Title: Arabidopsis thaliana VHA-a3, V-type proton ATPase subunit a3

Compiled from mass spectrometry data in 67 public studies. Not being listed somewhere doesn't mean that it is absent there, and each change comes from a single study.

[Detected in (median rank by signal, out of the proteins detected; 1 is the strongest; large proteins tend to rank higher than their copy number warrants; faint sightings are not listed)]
- leaf epidermis (Arabidopsis thaliana with Fusarium graminearum) — #140 of 3600 (1 study)
- leaf epidermis — #180 of 3700 (1 study)
- root — #320 of 5700 (6 studies, 180 to 620)
- leaf trichomes — #140 of 940 (1 study)
- whole plant — #480 of 4600 (5 studies, 410 to 1100)
- shoot — #570 of 4400 (5 studies, 550 to 1100)
- seedling — #680 of 3800 (17 studies, middle half 440 to 1200)
- seedling (Arabidopsis thaliana with Actinacidiphila cocklensis) — #560 of 2400 (1 study)
- seed — #1100 of 7800 (1 study)
- rosette — #810 of 3800 (3 studies, 810 to 1200)
- seedling (Arabidopsis thaliana with Actinacidiphila bryophytorum) — #690 of 2400 (1 study)
- leaf — #790 of 2600 (14 studies, middle half 570 to 1100)
- cell suspension culture — #1200 of 4800 (1 study)
- cultured cells — #1000 of 3500 (3 studies, 900 to 1000)
- dry seed — #1400 of 2800 (1 study)
- mature pollen — #2600 of 3700 (1 study)

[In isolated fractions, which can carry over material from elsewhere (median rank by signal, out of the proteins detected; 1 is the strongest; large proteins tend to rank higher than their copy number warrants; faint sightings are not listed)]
- root, plasma membrane — #14 of 4800 (1 study)
- leaf, lipid droplets — #4 of 140 (1 study)
- leaf, Golgi apparatus — #12 of 730 (1 study)
- leaf, membranes — #74 of 2000 (2 studies, 45 to 100)
- inflorescence, nuclei-enriched extract — #120 of 3200 (1 study)
- cultured cells, clathrin-coated vesicles — #140 of 3400 (1 study)
- hypocotyl, membranes — #110 of 910 (1 study)
- leaf, thylakoid BN-PAGE band 3 — #100 of 380 (1 study)
- pollen, mitochondria — #170 of 880 (1 study)
- chloroplasts — #620 of 3700 (1 study)
- seed, polysomes — #900 of 5300 (1 study)

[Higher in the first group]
- iron deficiency vs control, in rosette leaves of hydroponically grown Arabidopsis thaliana Col-0 plants: 2x (n=4)
- imbibed (48 h) vs after-ripened seeds, monosomal fraction, in seeds of Arabidopsis thaliana accession Cvi-0: 3.8x (n=3)
- 72 h white light vs 0 h (etiolated), in whole seedlings of Arabidopsis thaliana Col-0 grown 3 days in the dark: 1.7x (n=3)
- 96 h white light vs 0 h (etiolated), in whole seedlings of Arabidopsis thaliana Col-0 grown 3 days in the dark: 1.9x (n=3)
- 150 mM NaCl for 2 days vs untreated, in Col-0, in seedlings of Arabidopsis thaliana Col-0: 1.7x (n=3)

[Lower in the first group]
- carbon starvation vs control with carbon, in atg7 knockout, in Arabidopsis thaliana plants: 1.6x (n=4)
- carbon starvation vs control with carbon, in atg8 nine-gene mutant, in Arabidopsis thaliana plants: 1.8x (n=4)

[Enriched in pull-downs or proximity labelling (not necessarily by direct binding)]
- SWP73B-YFP pull-down vs YFP-only control, in anti-GFP pull-downs from three-week-old Arabidopsis thaliana plants: 2.8x (n=6)
- AtMC3-GFP pull-down vs wild-type (no GFP) pull-down, both well-watered, in anti-GFP pull-downs from 3-week-old Arabidopsis thaliana plants: 3.9x (n=4)

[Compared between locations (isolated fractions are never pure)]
- purified trichomes vs trichome-depleted leaf, in Arabidopsis thaliana: 5.9x higher (n=4)

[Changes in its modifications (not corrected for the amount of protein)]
- K97 ubiquitination (K-ε-GG) (Q8W4S4): dexamethasone (10 µM, 6 h, VND7 induction) vs mock, in VND7-VP16-GR line, in 10-day-old Arabidopsis thaliana seedlings: 1.8x higher (n=4)